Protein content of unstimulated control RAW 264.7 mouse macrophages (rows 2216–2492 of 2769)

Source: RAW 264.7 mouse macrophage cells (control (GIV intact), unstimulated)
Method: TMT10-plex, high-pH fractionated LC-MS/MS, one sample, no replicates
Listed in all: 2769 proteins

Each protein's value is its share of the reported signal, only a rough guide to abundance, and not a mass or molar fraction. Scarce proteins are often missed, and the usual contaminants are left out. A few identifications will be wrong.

Dtx3l (E3 ubiquitin-protein ligase DTX3L) [Q3UIR3]: 15 ppm; Igsf10 (Immunoglobulin superfamily member 10) [Q3V1M1]: 15 ppm; Afg3l2 (Mitochondrial inner membrane m-AAA protease component AFG3L2) [Q8JZQ2]: 15 ppm; Dock8 (Dedicator of cytokinesis protein 8) [Q8C147]: 15 ppm; Cul5 (Cullin-5) [Q9D5V5]: 15 ppm; Cc2d1a (Coiled-coil and C2 domain-containing protein 1A) [Q8K1A6]: 15 ppm; Phc2 (Polyhomeotic-like protein 2) [Q9QWH1]: 15 ppm; Rpl22l1 (Ribosomal protein eL22-like 1) [Q9D7S7]: 15 ppm; Myl12a (Myosin, light chain 12A, regulatory, non-sarcomeric) [Q6ZWQ9]: 15 ppm; Amot (Angiomotin) [Q8VHG2]: 15 ppm; RTRAF (RNA transcription, translation and transport factor protein) [Q9CQE8]: 15 ppm; Cetn2 (Centrin-2) [Q9R1K9]: 15 ppm; Abraxas2 (BRISC complex subunit Abraxas 2) [Q3TCJ1]: 15 ppm; Dnajc13 (Protein Dnajc13) [D4AFX7]: 15 ppm; H2-Q4 (Protein H2-Q4) [Q8HWB2]: 15 ppm; Mbd3 (Methyl-CpG-binding domain protein 3) [Q9Z2D8]: 15 ppm; Dhrs7b (Dehydrogenase/reductase SDR family member 7B) [Q99J47]: 15 ppm; Brd3 (Bromodomain-containing protein 3) [Q8K2F0]: 15 ppm; Surf1 (Surfeit locus protein 1) [P09925]: 15 ppm; Snip1 (Smad nuclear-interacting protein 1) [Q8BIZ6]: 15 ppm; Tnks1bp1 (182 kDa tankyrase-1-binding protein) [P58871]: 15 ppm; Rps2 (Small ribosomal subunit protein uS5) [P25444]: 15 ppm; Bag6 (Large proline-rich protein BAG6) [Q9Z1R2]: 15 ppm; Sptlc2 (Serine palmitoyltransferase 2) [P97363]: 14 ppm; Wdr41 (WD repeat-containing protein 41) [Q3UDP0]: 14 ppm; Strc (Stereocilin) [Q8VIM6]: 14 ppm; Plaa (Phospholipase A-2-activating protein) [P27612]: 14 ppm; Ddx47 (Probable ATP-dependent RNA helicase DDX47) [Q9CWX9]: 14 ppm.
Ddx1 (ATP-dependent RNA helicase DDX1) [Q91VR5]: 14 ppm; Q3UE31 (Uncharacterized protein KIAA0930 homolog): 14 ppm; Snx16 (Sorting nexin-16) [Q8C080]: 14 ppm; Slc4a2 (Anion exchange protein 2) [P13808]: 14 ppm; Scn9a (Sodium channel protein type 9 subunit alpha) [Q62205]: 14 ppm; Eaf1 (ELL-associated factor 1) [Q9D4C5]: 14 ppm; Ppp1ca (Serine/threonine-protein phosphatase PP1-alpha catalytic subunit) [P62137]: 14 ppm; Ap3s1 (AP-3 complex subunit sigma-1) [Q9DCR2]: 14 ppm; Mpo (Myeloperoxidase) [P11247]: 14 ppm; Ubxn4 (UBX domain-containing protein 4) [Q8VCH8]: 14 ppm; Arf5 (ADP-ribosylation factor 5) [P84084]: 14 ppm; Ndufs2 (NADH dehydrogenase [ubiquinone] iron-sulfur protein 2, mitochondrial) [Q91WD5]: 14 ppm; Minpp1 (Multiple inositol polyphosphate phosphatase 1) [Q9Z2L6]: 14 ppm; Ccdc88c (Protein Daple) [Q6VGS5]: 14 ppm; Nfatc2 (Nuclear factor of activated T-cells, cytoplasmic 2) [Q60591]: 14 ppm; Timm23 (Mitochondrial import inner membrane translocase subunit Tim23) [Q9WTQ8]: 14 ppm; Tenm1 (Teneurin-1) [Q9WTS4]: 14 ppm; Ndufb4 (NADH dehydrogenase [ubiquinone] 1 beta subcomplex subunit 4) [Q9CQC7]: 14 ppm; Clcc1 (Chloride channel CLIC-like protein 1) [Q99LI2]: 14 ppm; Znf800 (Zinc finger protein 800) [Q0VEE6]: 14 ppm; Kif27 (Kinesin-like protein KIF27) [Q7M6Z4]: 14 ppm; Ascc3 (Activating signal cointegrator 1 complex subunit 3) [E9PZJ8]: 14 ppm; Prkcd (Protein kinase C delta type) [P28867]: 14 ppm; Casc3 (Protein CASC3) [Q8K3W3]: 14 ppm; Ppfibp2 (Liprin-beta-2) [O35711]: 14 ppm; Usp10 (Ubiquitin carboxyl-terminal hydrolase 10) [P52479]: 14 ppm; Acap2 (Arf-GAP with coiled-coil, ANK repeat and PH domain-containing protein 2) [Q6ZQK5]: 14 ppm; Pcdh10 (Protein Pcdh10) [E9PXQ7]: 14 ppm.
Mmp14 (Matrix metalloproteinase-14) [P53690]: 14 ppm; Fcgr3 (Low affinity immunoglobulin gamma Fc region receptor III) [P08508]: 13 ppm; H2bc21 (Histone H2B type 2-E) [Q64524]: 13 ppm; Chd2 (Chromodomain-helicase-DNA-binding protein 2) [E9PZM4]: 13 ppm; Vps26c (Vacuolar protein sorting-associated protein 26C) [O35075]: 13 ppm; Il4i1 (L-amino-acid oxidase) [O09046]: 13 ppm; Nubp2 (Cytosolic Fe-S cluster assembly factor NUBP2) [Q9R061]: 13 ppm; Pik3r2 (Phosphatidylinositol 3-kinase regulatory subunit beta) [O08908]: 13 ppm; Aldh3b1 (Aldehyde dehydrogenase family 3 member B1) [Q80VQ0]: 13 ppm; Aoah (Acyloxyacyl hydrolase) [O35298]: 13 ppm; Taco1 (Translational activator of cytochrome c oxidase 1) [Q8K0Z7]: 13 ppm; Rpp25l (Ribonuclease P protein subunit p25-like protein) [Q99JH1]: 13 ppm; Tnip3 (Protein Tnip3) [Q3SXA6]: 13 ppm; Pum1 (Pumilio homolog 1) [Q80U78]: 13 ppm; Fdxr (NADPH:adrenodoxin oxidoreductase, mitochondrial) [Q61578]: 13 ppm; Ifih1 (Interferon-induced helicase C domain-containing protein 1) [Q8R5F7]: 13 ppm; Plau (Urokinase-type plasminogen activator) [P06869]: 13 ppm; Oas3 (2'-5'-oligoadenylate synthase 3) [Q8VI93]: 13 ppm; Daxx (Death domain-associated protein 6) [O35613]: 13 ppm; Gpatch8 (G patch domain-containing protein 8) [A2A6A1]: 13 ppm; Gcdh (Glutaryl-CoA dehydrogenase, mitochondrial) [Q60759]: 13 ppm; Golga4 (Golgin subfamily A member 4) [Q91VW5]: 13 ppm; Ctps2 (CTP synthase 2) [P70303]: 13 ppm; Gbp5 (Guanylate-binding protein 5) [Q8CFB4]: 13 ppm; Nme1 (Nucleoside diphosphate kinase A) [P15532]: 13 ppm; Rap2b (Ras-related protein Rap-2b) [P61226]: 13 ppm; Dmxl1 (DmX-like protein 1) [Q6PNC0]: 13 ppm; Cnp (2',3'-cyclic-nucleotide 3'-phosphodiesterase) [P16330]: 13 ppm.
Plekhm1 (Pleckstrin homology domain-containing family M member 1) [Q7TSI1]: 13 ppm; Lpxn (Leupaxin) [Q99N69]: 13 ppm; Rabl6 (Rab-like protein 6) [Q5U3K5]: 13 ppm; Dpysl3 (Dihydropyrimidinase-related protein 3) [Q62188]: 13 ppm; Eepd1 (Endonuclease/exonuclease/phosphatase family domain-containing protein 1) [Q3TGW2]: 13 ppm; Phax (Phosphorylated adapter RNA export protein) [Q9JJT9]: 12 ppm; Gapvd1 (GTPase-activating protein and VPS9 domain-containing protein 1) [Q6PAR5]: 12 ppm; Plce1 (1-phosphatidylinositol 4,5-bisphosphate phosphodiesterase epsilon-1) [Q8K4S1]: 12 ppm; Rin3 (Ras and Rab interactor 3) [P59729]: 12 ppm; Ddx24 (ATP-dependent RNA helicase DDX24) [Q9ESV0]: 12 ppm; Nmi (N-myc-interactor) [O35309]: 12 ppm; Mrps33 (Small ribosomal subunit protein mS33) [Q9D2R8]: 12 ppm; Epn1 (Epsin-1) [Q80VP1]: 12 ppm; Dhx29 (ATP-dependent RNA helicase DHX29) [Q6PGC1]: 12 ppm; Srp19 (Signal recognition particle 19 kDa protein) [Q9D7A6]: 12 ppm; Apobec1 (C->U-editing enzyme APOBEC-1) [P51908]: 12 ppm; Vps41 (Vacuolar protein sorting-associated protein 41 homolog) [Q5KU39]: 12 ppm; Rpp30 (Ribonuclease P protein subunit p30) [O88796]: 12 ppm; Sptbn2 (Protein Sptbn2) [Q68FG2]: 12 ppm; Jph4 (Junctophilin-4) [Q80WT0]: 12 ppm; Dcxr (L-xylulose reductase) [Q91X52]: 12 ppm; Hypk (Huntingtin-interacting protein K) [Q9CR41]: 12 ppm; Ube2g1 (Ubiquitin-conjugating enzyme E2 G1) [P62254]: 12 ppm; Ppp1r12c (Protein phosphatase 1 regulatory subunit 12C) [Q3UMT1]: 12 ppm; Fah (Fumarylacetoacetase) [P35505]: 12 ppm; Bltp3b (Bridge-like lipid transfer protein family member 3B) [A2RSJ4]: 12 ppm; Tp53bp1 (TP53-binding protein 1) [P70399]: 12 ppm; Nefm (Neurofilament medium polypeptide) [P08553]: 12 ppm.
Rc3h1 (Roquin-1) [Q4VGL6]: 12 ppm; Eef1a2 (Elongation factor 1-alpha 2) [P62631]: 12 ppm; Lamtor5 (Ragulator complex protein LAMTOR5) [Q9D1L9]: 12 ppm; Mcu (Calcium uniporter protein, mitochondrial) [Q3UMR5]: 12 ppm; Bpnt2 (Golgi-resident adenosine 3',5'-bisphosphate 3'-phosphatase) [Q80V26]: 12 ppm; H1-6 (Histone H1t) [Q07133]: 12 ppm; Ring1 (E3 ubiquitin-protein ligase RING1) [O35730]: 12 ppm; Arfgap3 (ADP-ribosylation factor GTPase-activating protein 3) [Q9D8S3]: 12 ppm; Chtop (Chromatin target of PRMT1 protein) [Q9CY57]: 12 ppm; Acaca (Acetyl-CoA carboxylase 1) [Q5SWU9]: 11 ppm; Usp19 (Ubiquitin carboxyl-terminal hydrolase 19) [Q3UJD6]: 11 ppm; Mavs (Mitochondrial antiviral-signaling protein) [Q8VCF0]: 11 ppm; Col3a1 (Collagen alpha-1(III) chain) [P08121]: 11 ppm; Camk1 (Calcium/calmodulin-dependent protein kinase type 1) [Q91YS8]: 11 ppm; Psmd5 (26S proteasome non-ATPase regulatory subunit 5) [Q8BJY1]: 11 ppm; Nck1 (SH2/SH3 adapter protein Nck1) [Q99M51]: 11 ppm; Ubap2 (Ubiquitin-associated protein 2) [Q91VX2]: 11 ppm; Gatad2b (Transcriptional repressor p66-beta) [Q8VHR5]: 11 ppm; Strn3 (Striatin-3) [Q9ERG2]: 11 ppm; Emilin2 (EMILIN-2) [Q8K482]: 11 ppm; Pnpt1 (Polyribonucleotide nucleotidyltransferase 1, mitochondrial) [Q8K1R3]: 11 ppm; Septin8 (Septin-8) [Q8CHH9]: 11 ppm; Fyttd1 (UAP56-interacting factor) [Q91Z49]: 11 ppm; Nol7 (U3 small nucleolar RNA-associated protein NOL7) [Q9D7Z3]: 11 ppm; Hectd1 (E3 ubiquitin-protein ligase HECTD1) [Q69ZR2]: 11 ppm; Prl7c1 (Prolactin-7C1) [Q9CRB5]: 11 ppm; Rhbdf2 (Inactive rhomboid protein 2) [Q80WQ6]: 11 ppm; Zc3h11a (Zinc finger CCCH domain-containing protein 11A) [Q6NZF1]: 11 ppm.
Twsg1 (Twisted gastrulation protein homolog 1) [Q9EP52]: 11 ppm; Aagab (Alpha- and gamma-adaptin-binding protein p34) [Q8R2R3]: 11 ppm; Tenm3 (Teneurin-3) [Q9WTS6]: 11 ppm; Chmp1b1 (Charged multivesicular body protein 1B1) [Q99LU0]: 11 ppm; Spta1 (Spectrin alpha chain, erythrocytic 1) [P08032]: 11 ppm; Hs1bp3 (HCLS1-binding protein 3) [Q3TC93]: 11 ppm; Tusc1 (Tumor suppressor candidate gene 1 protein homolog) [Q673H1]: 11 ppm; Tnrc6b (Trinucleotide repeat-containing gene 6B protein) [Q8BKI2]: 11 ppm; Rit1 (GTP-binding protein Rit1) [P70426]: 11 ppm; Chmp1a (Charged multivesicular body protein 1a) [Q921W0]: 11 ppm; Fkbp11 (Peptidyl-prolyl cis-trans isomerase FKBP11) [Q9D1M7]: 11 ppm; Tecpr1 (Tectonin beta-propeller repeat-containing protein 1) [Q80VP0]: 11 ppm; Gatad2a (Transcriptional repressor p66 alpha) [Q8CHY6]: 11 ppm; Ndufb9 (NADH dehydrogenase [ubiquinone] 1 beta subcomplex subunit 9) [Q9CQJ8]: 11 ppm; Adap2 (Arf-GAP with dual PH domain-containing protein 2) [Q8R2V5]: 11 ppm; Cdk12 (Cyclin-dependent kinase 12) [Q14AX6]: 11 ppm; Slc7a9 (b(0,+)-type amino acid transporter 1) [Q9QXA6]: 11 ppm; Arid2 (AT-rich interactive domain-containing protein 2) [E9Q7E2]: 11 ppm; Parp14 (Protein mono-ADP-ribosyltransferase PARP14) [Q2EMV9]: 11 ppm; Gm20547 (Protein Gm20547) [B8JJN0]: 11 ppm; Txndc9 (Thioredoxin domain-containing protein 9) [Q9CQ79]: 11 ppm; Col4a1 (Collagen alpha-1(IV) chain) [P02463]: 11 ppm; Elane (Neutrophil elastase) [Q3UP87]: 11 ppm; Ptpn12 (Tyrosine-protein phosphatase non-receptor type 12) [P35831]: 10 ppm; Snx29 (Sorting nexin-29) [Q9D3S3]: 10 ppm; Gm6793 (EG627828 protein) [B2RXM2]: 10 ppm; Arl3 (ADP-ribosylation factor-like protein 3) [Q9WUL7]: 10 ppm; Hsph1 (Heat shock protein 105 kDa) [Q61699]: 10 ppm.
Abca12 (Glucosylceramide transporter ABCA12) [E9Q876]: 10 ppm; Nol12 (Nucleolar protein 12) [Q8BG17]: 10 ppm; Dlgap4 (Disks large-associated protein 4) [B1AZP2]: 10 ppm; Ccdc88b (Coiled-coil domain-containing protein 88B) [Q4QRL3]: 10 ppm; Kras (GTPase KRas) [P32883]: 10 ppm; Mgll (Monoglyceride lipase) [O35678]: 10 ppm; Nbeal2 (Neurobeachin-like protein 2) [Q6ZQA0]: 10 ppm; Ice2 (Little elongation complex subunit 2) [Q3UZ18]: 10 ppm; Coq6 (Ubiquinone biosynthesis monooxygenase COQ6, mitochondrial) [Q8R1S0]: 10 ppm; Actb (Actin, cytoplasmic 1) [P60710]: 10 ppm; Pltp (Phospholipid transfer protein) [P55065]: 10 ppm; Thap11 (THAP domain-containing protein 11) [Q9JJD0]: 10 ppm; Plekhf2 (Pleckstrin homology domain-containing family F member 2) [Q91WB4]: 10 ppm; Mocs1 (Molybdenum cofactor biosynthesis protein 1) [Q5RKZ7]: 10 ppm; Camk2g (Calcium/calmodulin-dependent protein kinase type II subunit gamma) [Q923T9]: 10 ppm; Pik3c3 (Phosphatidylinositol 3-kinase catalytic subunit type 3) [Q6PF93]: 10 ppm; Snx8 (Sorting nexin-8) [Q8CFD4]: 9.9 ppm; Bsdc1 (BSD domain-containing protein 1) [Q80Y55]: 9.9 ppm; Znf865 (Zinc finger protein 865) [Q3U3I9]: 9.9 ppm; Tsc1 (Hamartin) [Q9EP53]: 9.9 ppm; Mtrfr (Mitochondrial translation release factor in rescue) [Q80VP5]: 9.9 ppm; Chil6 (Protein Chil6) [Q80W26]: 9.9 ppm; Trps1 (Zinc finger transcription factor Trps1) [Q925H1]: 9.8 ppm; Ikzf1 (DNA-binding protein Ikaros) [Q03267]: 9.8 ppm; Pycard (Apoptosis-associated speck-like protein containing a CARD) [Q9EPB4]: 9.7 ppm; Cpsf1 (Cleavage and polyadenylation specificity factor subunit 1) [Q9EPU4]: 9.7 ppm; Pld1 (Phospholipase D1) [Q9Z280]: 9.7 ppm; Dop1b (Protein DOP1B) [Q3UHQ6]: 9.7 ppm.
Ifi205a (Interferon-activable protein 205-A) [Q8CGE8]: 9.7 ppm; Eif2s3x (Eukaryotic translation initiation factor 2 subunit 3, X-linked) [Q9Z0N1]: 9.6 ppm; Flnc (Filamin-C) [Q8VHX6]: 9.6 ppm; H2-T23 (H-2 class I histocompatibility antigen, D-37 alpha chain) [P06339]: 9.6 ppm; Cenpv (Centromere protein V) [Q9CXS4]: 9.6 ppm; Mospd1 (Motile sperm domain-containing protein 1) [Q8VEL0]: 9.4 ppm; Suds3 (Sin3 histone deacetylase corepressor complex component SDS3) [Q8BR65]: 9.3 ppm; Vps33a (Vacuolar protein sorting-associated protein 33A) [Q9D2N9]: 9.3 ppm; Vcam1 (Vascular cell adhesion protein 1) [P29533]: 9.2 ppm; Stat6 (Signal transducer and transcription activator 6) [P52633]: 9.1 ppm; Hagh (Hydroxyacylglutathione hydrolase, mitochondrial) [Q99KB8]: 9.1 ppm; Mprip (Myosin phosphatase Rho-interacting protein) [P97434]: 9.1 ppm; Poglut3 (Protein O-glucosyltransferase 3) [G5E897]: 9 ppm; Ranbp9 (Ran-binding protein 9) [P69566]: 9 ppm; Csnk2a2 (Casein kinase II subunit alpha') [O54833]: 9 ppm; Akr7a2 (Aflatoxin B1 aldehyde reductase member 2) [Q8CG76]: 8.9 ppm; Snrpd2 (Small nuclear ribonucleoprotein Sm D2) [P62317]: 8.9 ppm; Ptgs1 (Prostaglandin G/H synthase 1) [P22437]: 8.9 ppm; Thoc5 (THO complex subunit 5 homolog) [Q8BKT7]: 8.9 ppm; Prkcb (Protein kinase C beta type) [P68404]: 8.8 ppm; Jpt2 (Jupiter microtubule associated homolog 2) [Q6PGH2]: 8.8 ppm; Bms1 (BMS1 homolog ribosome assembly protein (Yeast)) [Q6PGF5]: 8.8 ppm; Spp2 (Secreted phosphoprotein 24) [Q8K1I3]: 8.7 ppm; Hspa4l (Heat shock 70 kDa protein 4L) [P48722]: 8.7 ppm; Vamp4 (Vesicle-associated membrane protein 4) [O70480]: 8.6 ppm; Prkacb (cAMP-dependent protein kinase catalytic subunit beta) [P68181]: 8.6 ppm; Mak16 (Protein MAK16 homolog) [Q8BGS0]: 8.6 ppm; Akt1 (RAC-alpha serine/threonine-protein kinase) [P31750]: 8.6 ppm.
Ube2c (Ubiquitin-conjugating enzyme E2 C) [Q9D1C1]: 8.6 ppm; Rsrp1 (Arginine/serine-rich protein 1) [Q3UC65]: 8.5 ppm; Ccdc50 (Coiled-coil domain-containing protein 50) [Q810U5]: 8.5 ppm; Rreb1 (Ras-responsive element-binding protein 1) [Q3UH06]: 8.4 ppm; Btf3l4 (Transcription factor BTF3 homolog 4) [Q9CQH7]: 8.4 ppm; Mrtfb (Myocardin-related transcription factor B) [P59759]: 8.4 ppm; Eif2s3y (Eukaryotic translation initiation factor 2 subunit 3, Y-linked) [Q9Z0N2]: 8.4 ppm; Nup210 (Nuclear pore membrane glycoprotein 210) [Q9QY81]: 8.4 ppm; Timm29 (Mitochondrial import inner membrane translocase subunit Tim29) [Q8BGX2]: 8.4 ppm; Huwe1 (E3 ubiquitin-protein ligase HUWE1) [Q7TMY8]: 8.4 ppm; Ppp1cb (Serine/threonine-protein phosphatase PP1-beta catalytic subunit) [P62141]: 8.3 ppm; Cdk1 (Cyclin-dependent kinase 1) [P11440]: 8.3 ppm; Eif3k (Eukaryotic translation initiation factor 3 subunit K) [Q9DBZ5]: 8.3 ppm; Prkab1 (5'-AMP-activated protein kinase subunit beta-1) [Q9R078]: 8.3 ppm; Chd8 (Chromodomain-helicase-DNA-binding protein 8) [Q09XV5]: 8.3 ppm; Ino80 (Chromatin-remodeling ATPase INO80) [Q6ZPV2]: 8.3 ppm; Man1c1 (alpha-1 2-Mannosidase) [Q6NXK9]: 8.3 ppm; H6pd (GDH/6PGL endoplasmic bifunctional protein) [Q8CFX1]: 8.3 ppm; Exosc6 (Exosome complex component MTR3) [Q8BTW3]: 8.3 ppm; Rpl35 (Large ribosomal subunit protein uL29) [Q6ZWV7]: 8.3 ppm; Sar1a (Small COPII coat GTPase SAR1A) [P36536]: 8.2 ppm; Gnl1 (Guanine nucleotide-binding protein-like 1) [P36916]: 8.1 ppm; Babam1 (BRISC and BRCA1-A complex member 1) [Q3UI43]: 8.1 ppm; Exoc4 (Exocyst complex component 4) [O35382]: 8.1 ppm; Pacs2 (Phosphofurin acidic cluster sorting protein 2) [Q3V3Q7]: 8.1 ppm; Cc2d1b (Coiled-coil and C2 domain-containing protein 1B) [Q8BRN9]: 8.1 ppm; Ccl5 (C-C motif chemokine 5) [P30882]: 8.1 ppm; Gmpr2 (GMP reductase 2) [Q99L27]: 8.1 ppm.
Dpep2 (Dipeptidase 2) [Q8C255]: 8 ppm; Rrp9 (U3 small nucleolar RNA-interacting protein 2) [Q91WM3]: 8 ppm; Gnai3 (Guanine nucleotide-binding protein G(i) subunit alpha-3) [Q9DC51]: 8 ppm; Arfrp1 (ADP-ribosylation factor-related protein 1) [Q8BXL7]: 8 ppm; Psmd2 (26S proteasome non-ATPase regulatory subunit 2) [Q8VDM4]: 7.9 ppm; Rpf1 (Ribosome production factor 1) [Q7TND5]: 7.9 ppm; Dock10 (Dedicator of cytokinesis protein 10) [Q8BZN6]: 7.9 ppm; Gfap (Glial fibrillary acidic protein) [P03995]: 7.9 ppm; Nop14 (Nucleolar protein 14) [Q8R3N1]: 7.9 ppm; Gtf2h1 (General transcription factor IIH subunit 1) [Q9DBA9]: 7.9 ppm; Pelp1 (Proline-, glutamic acid- and leucine-rich protein 1) [Q9DBD5]: 7.9 ppm; Rab6a (Ras-related protein Rab-6A) [P35279]: 7.7 ppm; Tigd5 (Tigger transposable element derived 5) [Q499M4]: 7.7 ppm; Reep3 (Receptor expression-enhancing protein 3) [Q99KK1]: 7.6 ppm; Synj2bp (Synaptojanin-2-binding protein) [Q9D6K5]: 7.5 ppm; Ppp3r1 (Calcineurin subunit B type 1) [Q63810]: 7.5 ppm; Cwc22 (Pre-mRNA-splicing factor CWC22 homolog) [Q8C5N3]: 7.5 ppm; Atp1a1 (Sodium/potassium-transporting ATPase subunit alpha-1) [Q8VDN2]: 7.5 ppm; Rdh11 (Retinol dehydrogenase 11) [Q9QYF1]: 7.5 ppm; Stxbp1 (Syntaxin-binding protein 1) [O08599]: 7.5 ppm; Parvb (Beta-parvin) [Q9ES46]: 7.4 ppm; Sppl2a (Signal peptide peptidase-like 2A) [Q9JJF9]: 7.4 ppm; Spty2d1 (Protein SPT2 homolog) [Q68FG3]: 7.4 ppm; Tox4 (TOX high mobility group box family member 4) [Q8BU11]: 7.4 ppm; Paxbp1 (PAX3- and PAX7-binding protein 1) [P58501]: 7.4 ppm.